lsm3 – U6 snRNA-associated Sm-like protein LSm3 in Xenopus tropicalis

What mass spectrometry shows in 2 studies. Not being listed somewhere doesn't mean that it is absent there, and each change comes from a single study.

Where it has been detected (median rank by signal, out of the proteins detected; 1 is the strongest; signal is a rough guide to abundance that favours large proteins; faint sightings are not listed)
- toe tip with claw [#860 of 2100 (1 study)]
- toe tip [#1200 of 2300 (1 study)]
- embryo [#1100 of 1900 (1 study)]
- back skin [#1200 of 2100 (1 study)]

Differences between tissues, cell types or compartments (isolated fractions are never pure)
- clawed inner toe tips vs back skin — Xenopus tropicalis — 2.3x higher (n=3)